Title: Homo sapiens PAXX Protein PAXX [Q9BUH6] (entries 1 to 219 of 657)

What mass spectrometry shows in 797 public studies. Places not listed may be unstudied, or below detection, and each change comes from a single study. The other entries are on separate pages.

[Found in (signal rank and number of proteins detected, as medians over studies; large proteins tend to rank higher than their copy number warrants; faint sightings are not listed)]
mobilized peripheral blood CD34+ cells  no. 630 of 8300 (1 study)
leukemic stem/progenitor cells  no. 690 of 7800 (1 study)
medulloblastoma tumor  no. 760 of 8300 (1 study)
CD8+ T cells  no. 440 of 2400 (2 studies, 240 to 650)
anterior lens capsule  no. 720 of 5500 (1 study)
CD4+CCR6+ T cells  no. 700 of 5000 (1 study)
BeWo b30 cells  no. 660 of 4000 (1 study)
umbilical cord blood  no. 500 of 2200 (1 study)
CD3+ T cells  no. 630 of 3100 (1 study)
jejunal enteroids  no. 1000 of 6700 (1 study)
peripheral blood mononuclear cells  no. 1000 of 6100 (4 studies, 450 to 1300)
medulloblastoma  no. 1100 of 7700 (2 studies, 730 to 1500)
B cells  no. 710 of 2900 (3 studies, 500 to 1200)
memory T cells  no. 1000 of 5500 (1 study)
HEK293A cells  no. 930 of 4400 (1 study)
telencephalic organoids  no. 1100 of 5900 (1 study)
prostate tumor orthograft (Homo sapiens with Mus musculus)  no. 800 of 3000 (1 study)
jejunal mucosa  no. 1200 of 6400 (1 study)
naive T cells  no. 1100 of 5400 (1 study)
conventional CD4+ T cells  no. 880 of 3000 (1 study)
intestine  no. 830 of 2600 (1 study)
CD4+ T cells  no. 1400 of 7700 (3 studies, 810 to 2600)
bone marrow  no. 1000 of 3800 (2 studies, 730 to 1300)
HL-60 cells  no. 1200 of 5400 (5 studies, 1100 to 3500)
stratum corneum  no. 1000 of 3500 (1 study)
gastric tumor tissue immune cells  no. 700 of 1600 (1 study)
mammary xenograft tumor (Homo sapiens with Mus musculus)  no. 1600 of 8100 (1 study)
QBI-293 cells  no. 1500 of 7000 (1 study)
medial ganglionic eminence  no. 490 of 760 (1 study)
jejunal enterocytes  no. 1400 of 6200 (1 study)
IMR-90 cells  no. 1500 of 7500 (1 study)
blood  no. 1000 of 3400 (1 study)
lateral ganglionic eminence  no. 500 of 770 (1 study)
regulatory T cells  no. 1000 of 3100 (1 study)
CD34+ hematopoietic stem/progenitor cells  no. 1500 of 7000 (1 study)
T cells  no. 1100 of 3700 (5 studies, 370 to 2500)
epidermis of skin equivalent  no. 1100 of 3700 (1 study)
exocrine pancreas  no. 1400 of 5800 (2 studies)
colorectal adenoma  no. 1400 of 5200 (2 studies, 720 to 2000)
iPSC-derived retinal pigment epithelium  no. 1600 of 7600 (1 study)
blood neutrophils  no. 1200 of 4000 (6 studies, 770 to 1600)
thymus  no. 1000 of 3100 (1 study)
neutrophils  no. 1000 of 3000 (4 studies, 690 to 1400)
exocrine pancreas parenchyma  no. 950 of 2500 (1 study)
DU145 cells  no. 1500 of 6200 (2 studies, 1100 to 1900)
tonsil  no. 1400 of 5000 (1 study)
naive B cells  no. 850 of 1800 (1 study)
melanoma  no. 1700 of 7300 (3 studies, 1500 to 2400)
pancreatic tumor  no. 1800 of 7600 (3 studies, 1700 to 2700)
oral squamous cell carcinoma tissue  no. 830 of 1700 (1 study)
SK-N-BE(2) cells  no. 1800 of 7600 (1 study)
LNCaP AI cells  no. 1700 of 6700 (1 study)
small airway  no. 1000 of 2600 (1 study)
chronic lymphocytic leukemia cells  no. 1300 of 4000 (2 studies, 1200 to 1400)
Mast97 cells  no. 1900 of 8700 (1 study)
double-positive cells  no. 1600 of 5800 (1 study)
neurons  no. 1600 of 5800 (1 study)
rectal cancer  no. 1300 of 4000 (1 study)
induced regulatory T cells  no. 1200 of 3500 (1 study)
CD8+ T cell clones  no. 1100 of 2800 (1 study)
LNCaP cells  no. 1700 of 6300 (5 studies, 1400 to 2600)
gingival crevicular fluid (Homo sapiens with microbial community)  no. 1000 of 2500 (1 study)
SK-BR-3 cells  no. 1600 of 5600 (3 studies, 750 to 3000)
neural progenitor cells  no. 1800 of 7300 (3 studies, 1600 to 2300)
monocytes  no. 1200 of 3000 (3 studies, 830 to 1300)
synovial fibroblasts  no. 1400 of 4100 (2 studies, 1300 to 1500)
epidermis  no. 1100 of 2400 (2 studies, 810 to 1300)
differentiated neurons  no. 1200 of 3200 (1 study)
pericytes (Homo sapiens with Severe acute respiratory syndrome coronavirus 2)  no. 1800 of 6500 (1 study)
choroid plexus organoids  no. 1800 of 6300 (1 study)
HEK293 Flp-In cells  no. 2000 of 8400 (1 study)
MAST109 cells  no. 2100 of 8700 (1 study)
H460 cells  no. 1800 of 6500 (1 study)
liver metastasis  no. 1900 of 7000 (1 study)
medulla oblongata  no. 1200 of 2900 (1 study)
lung adenocarcinoma cells  no. 1900 of 7100 (2 studies, 1300 to 2600)
THP-1 macrophages  no. 1600 of 4800 (9 studies, middle half 1400 to 2200)
AML blasts  no. 1800 of 5800 (2 studies, 1100 to 2400)
22Rv1 cells  no. 1700 of 5100 (8 studies, middle half 1400 to 2100)
VCaP cells  no. 1800 of 6300 (2 studies)
VL-17A cells  no. 1800 of 6100 (1 study)
pancreas  no. 1600 of 4500 (5 studies, 940 to 3000)
ACH-3P cells  no. 1200 of 2600 (1 study)
iPSC-derived astrocytes  no. 1900 of 6800 (2 studies, 1600 to 2200)
BT-20 cells  no. 1800 of 6000 (2 studies, 900 to 2700)
DKFZ-BT40 cells  no. 1800 of 5600 (1 study)
pericytes (Homo sapiens with Human immunodeficiency virus 1 with Severe acute respiratory syndrome coronavirus 2)  no. 1900 of 6500 (1 study)
THP-1 cells  no. 1600 of 4800 (15 studies, middle half 1300 to 2300)
skin tumor  no. 1900 of 6500 (1 study)
Merkel cell carcinoma xenograft tumor (Homo sapiens with Mus musculus)  no. 2500 of 11000 (1 study)
urinary bladder  no. 1600 of 4600 (1 study)
ABC-1 cells  no. 1400 of 3300 (1 study)
2-cell embryo  no. 1900 of 6100 (1 study)
bone marrow plasma cells  no. 1700 of 4900 (2 studies, 1400 to 2000)
colon goblet cells  no. 2000 of 6800 (1 study)
melanoma tumor  no. 1300 of 2700 (1 study)
NCM460 cells  no. 900 of 1300 (1 study)
T24 cells  no. 2200 of 7700 (2 studies, 2100 to 2300)
Flp-In 293 cells  no. 2200 of 7700 (1 study)
epithelium overlying fibroblastic foci  no. 1200 of 2500 (1 study)
breast tumor  no. 1600 of 4100 (7 studies, 500 to 2200)
AML cells  no. 1900 of 5700 (3 studies, 950 to 2800)
lymph node  no. 1100 of 2000 (1 study)
vertebra  no. 1900 of 5700 (1 study)
thyroid gland  no. 1600 of 4000 (3 studies, 890 to 2600)
BT-474 cells  no. 1900 of 5800 (4 studies, 1300 to 3000)
KG-1a cells  no. 1900 of 6000 (1 study)
H1299 cells  no. 2100 of 7300 (3 studies, 1900 to 4200)
honeycomb cyst airway  no. 1500 of 3500 (1 study)
brain organoids (Homo sapiens with Oropouche virus)  no. 1800 of 5200 (1 study)
NCI-H660 cells  no. 2500 of 9500 (1 study)
tumor  no. 2000 of 6200 (1 study)
ML-2 cells  no. 1900 of 5800 (1 study)
T47D cells  no. 1700 of 4300 (8 studies, middle half 1400 to 2100)
colon  no. 1700 of 4400 (5 studies, 1100 to 2500)
bone marrow leukemic blasts  no. 1200 of 2200 (1 study)
KCNR cells  no. 2400 of 8700 (1 study)
NIH:OVCAR-3 cells  no. 1800 of 4900 (1 study)
skin  no. 1700 of 4500 (4 studies, 1500 to 3400)
LS1034 cells  no. 2300 of 7900 (1 study)
RPMI-8226 cells  no. 2000 of 6200 (2 studies, 1800 to 2300)
Huh7 cells  no. 2300 of 7700 (6 studies, 1000 to 4400)
AC16 cells (Homo sapiens with Severe acute respiratory syndrome coronavirus 2)  no. 1700 of 4400 (1 study)
colon organoids  no. 2300 of 7500 (1 study)
GSC456 glioblastoma stem cells  no. 2200 of 7000 (1 study)
stem cell-derived islets  no. 1800 of 4700 (1 study)
IGROV1 cells  no. 1900 of 5200 (1 study)
thyroid  no. 1200 of 2200 (1 study)
ovarian tumor  no. 2300 of 7300 (3 studies, 1800 to 3600)
SKOV3-IP1 cells  no. 2100 of 6300 (1 study)
meningioma  no. 1200 of 2100 (1 study)
retinal pigment epithelium  no. 2300 of 7100 (1 study)
intrahepatic cholangiocarcinoma cell lines  no. 1400 of 2700 (1 study)
pancreatic neuroendocrine neoplasm  no. 2200 of 7000 (1 study)
RKO cells  no. 2100 of 5900 (7 studies, 1500 to 3000)
pancreatic islets  no. 2100 of 5800 (2 studies, 1600 to 2500)
SK-OV-3 cells  no. 1700 of 3900 (5 studies, 480 to 2000)
EGI-1 cells  no. 2100 of 5800 (1 study)
HMy2.C1R cells  no. 2400 of 7700 (1 study)
A-498 cells  no. 2300 of 7400 (1 study)
iPSC-derived midbrain dopaminergic neurons  no. 2200 of 6800 (2 studies, 1000 to 3500)
teratoma  no. 1600 of 3400 (1 study)
HPAC cells  no. 2100 of 6100 (1 study)
SKM-1 cells  no. 2100 of 6000 (1 study)
HCC1937 cells  no. 1800 of 4100 (1 study)
cerebral organoids  no. 2300 of 6800 (5 studies, 1600 to 2700)
OPM-2 cells  no. 2500 of 8100 (1 study)
Caki-1 cells  no. 1300 of 2200 (1 study)
SK-N-SH cells (Homo sapiens with Severe acute respiratory syndrome coronavirus 2)  no. 1900 of 4600 (1 study)
RERF-LC-KJ cells  no. 1600 of 3300 (1 study)
lung tumor  no. 2100 of 5700 (4 studies, 1800 to 2500)
SNU-387 cells  no. 2200 of 6300 (2 studies, 1700 to 2700)
lung  no. 2000 of 5300 (6 studies, 1300 to 2400)
bone marrow mesenchymal stromal cells  no. 1900 of 4800 (2 studies, 1300 to 2600)
LS180 cells  no. 2900 of 11000 (1 study)
primary hepatocytes  no. 2100 of 5400 (2 studies, 1800 to 2300)
skin fibroblasts  no. 2000 of 5000 (4 studies, 1800 to 2600)
bone marrow mesenchymal stem cells  no. 1800 of 4000 (1 study)
THP-1 macrophages (Homo sapiens with Vaccinia virus)  no. 2400 of 7200 (1 study)
kidney  no. 1400 of 2300 (2 studies, 1300 to 1400)
olfactory mucosa  no. 1700 of 3300 (1 study)
CD8+ CAR-T cells  no. 2300 of 6400 (1 study)
gingival fibroblasts (Homo sapiens with Human alphaherpesvirus 1)  no. 2100 of 5200 (1 study)
activated CD4+ T cells  no. 1700 of 3400 (1 study)
SaOS-2 cells  no. 2100 of 5400 (2 studies, 1200 to 3000)
HCT-15 cells  no. 2200 of 5900 (2 studies, 690 to 3700)
kidney organoids  no. 1700 of 3500 (1 study)
BLM cells  no. 2600 of 7700 (1 study)
prostate  no. 1500 of 2500 (3 studies, 1400 to 1700)
pancreatic stroma  no. 2100 of 5300 (1 study)
SW1463 cells  no. 2700 of 8600 (1 study)
kidney cortex  no. 1800 of 3600 (2 studies, 500 to 3000)
Purkinje cells  no. 1700 of 3400 (1 study)
lung microvascular endothelial cells  no. 2000 of 4600 (1 study)
MCF7 and T47D cells  no. 2500 of 7400 (1 study)
hTERT RPE-1 cells  no. 2300 of 6100 (2 studies, 2000 to 2600)
HEL cells  no. 2200 of 5500 (1 study)
PSN1 cells  no. 2800 of 8900 (1 study)
TEX cells  no. 2400 of 6800 (1 study)
nasal epithelium ALI culture (Homo sapiens with Severe acute respiratory syndrome coronavirus 2)  no. 1900 of 4300 (1 study)
colon mucosa  no. 2000 of 4600 (2 studies, 1900 to 2100)
skull  no. 2100 of 5100 (1 study)
pericytes  no. 2400 of 6500 (1 study)
SK-MEL-147 cells  no. 2700 of 8000 (1 study)
NCI-H1568 cells  no. 2500 of 7200 (1 study)
microglia  no. 2500 of 7200 (1 study)
MCF7-TR cells  no. 1700 of 3100 (1 study)
iPSC-derived dopaminergic neurons  no. 2800 of 8800 (1 study)
bone marrow stromal stem cells  no. 1800 of 3700 (1 study)
embryonic stem cells  no. 2900 of 9000 (3 studies, 1800 to 4400)
nasal epithelium ALI culture  no. 2000 of 4300 (1 study)
lymphoma cell lines  no. 2900 of 9100 (1 study)
ventricular zone  no. 1500 of 2600 (1 study)
iPSC-derived microglia  no. 2500 of 6700 (2 studies, 2400 to 2600)
LM3 cells  no. 2200 of 5300 (1 study)
glioblastoma cells  no. 2800 of 8700 (2 studies, 2600 to 3100)
LS174T cells  no. 2400 of 6000 (1 study)
high-grade glioma  no. 1500 of 2300 (1 study)
monocyte-derived macrophages  no. 2300 of 5800 (5 studies, 970 to 2900)
HFF-1 cells  no. 2500 of 6500 (2 studies, 2400 to 2500)
spleen  no. 1800 of 3200 (1 study)
U251 cells  no. 2300 of 5400 (3 studies, 1700 to 2800)
low-grade serous ovarian carcinoma cell lines  no. 2300 of 5500 (1 study)
HEK293 cells  no. 2600 of 7100 (28 studies, middle half 2200 to 3300)
cardiac organoids  no. 2300 of 5200 (2 studies, 1600 to 2900)
adrenal gland  no. 2600 of 6900 (2 studies, 1900 to 3300)
iPSC-derived astrocytes (Homo sapiens with JC polyomavirus)  no. 2700 of 7600 (1 study)
anus  no. 1600 of 2600 (1 study)
skin mast cells  no. 1700 of 2900 (1 study)
MCF-7 cells  no. 2200 of 4800 (26 studies, middle half 1700 to 2800)
transplanted colon organoids  no. 2200 of 4700 (1 study)
thrombus  no. 1500 of 2300 (1 study)
Jurkat cells  no. 2600 of 6700 (12 studies, middle half 2200 to 3300)
KG-1 cells  no. 2500 of 6000 (1 study)
low-density neutrophils  no. 1800 of 3200 (1 study)
brain endothelial cells  no. 3000 of 8500 (1 study)
PC-3 cells  no. 2700 of 6900 (7 studies, 2500 to 3200)
neuroepithelial stem cells  no. 1800 of 3200 (1 study)
dermal fibroblasts  no. 2500 of 5800 (5 studies, 1900 to 3400)